**Ankyrin 2, isoform U (Ank2), Drosophila melanogaster**

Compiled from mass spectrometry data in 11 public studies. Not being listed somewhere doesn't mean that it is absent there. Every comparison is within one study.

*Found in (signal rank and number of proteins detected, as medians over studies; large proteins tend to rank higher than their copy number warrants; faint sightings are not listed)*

  head: #380 of 5300 (3 studies, 78 to 460)
  whole body: #590 of 3100 (3 studies, 190 to 980)
  flight muscle: #870 of 2200 (1 study)
  larva: #1800 of 5100 (2 studies, 1700 to 2000)
  prepupa: #2400 of 6900 (1 study)
  testis: #2300 of 5700 (1 study)

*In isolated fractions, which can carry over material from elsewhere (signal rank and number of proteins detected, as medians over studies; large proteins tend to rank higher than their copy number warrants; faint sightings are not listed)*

  brain, mitochondria: #110 of 2000 (1 study)

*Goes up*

  P. entomophila infection (16 h) vs uninfected — dissected guts of adult male Drosophila melanogaster — 1.6× (n=5)

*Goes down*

  germ-free vs conventionally reared — whole Drosophila melanogaster flies — 3.2× (n=3)